# A0A0B4J203 receptor protein-tyrosine kinase in Homo sapiens

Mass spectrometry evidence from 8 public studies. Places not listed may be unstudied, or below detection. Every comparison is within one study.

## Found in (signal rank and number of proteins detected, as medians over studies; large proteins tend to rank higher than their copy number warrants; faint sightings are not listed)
- RPMI 8226 cells; no. 980 of 1600 (1 study)
- IMR-90 cells; no. 2400 of 7500 (1 study)
- Mast97 cells; no. 2800 of 8700 (1 study)
- trophectoderm stem cells; no. 1700 of 3000 (1 study)
- MAST109 cells; no. 2900 of 8700 (1 study)
- thoracic aorta; no. 2700 of 6800 (1 study)
- mature monocyte-derived dendritic cells (Homo sapiens with human herpesvirus 1); no. 2000 of 3800 (1 study)
- KCNR cells; no. 3100 of 8700 (1 study)
- monocyte-derived mature dendritic cells (Homo sapiens with Human alphaherpesvirus 1); no. 2200 of 3900 (1 study)
- mature monocyte-derived dendritic cells; no. 2200 of 3800 (1 study)
- monocyte-derived mature dendritic cells; no. 2300 of 3900 (1 study)
- monocyte-derived mature dendritic cells (Homo sapiens with Human alphaherpesvirus 2); no. 2400 of 3900 (1 study)
- KGN cells; no. 2500 of 4100 (1 study)
- mature monocyte-derived dendritic cells (Homo sapiens with human herpesvirus 2); no. 2500 of 3800 (1 study)
- craniopharyngioma; no. 3200 of 5300 (1 study)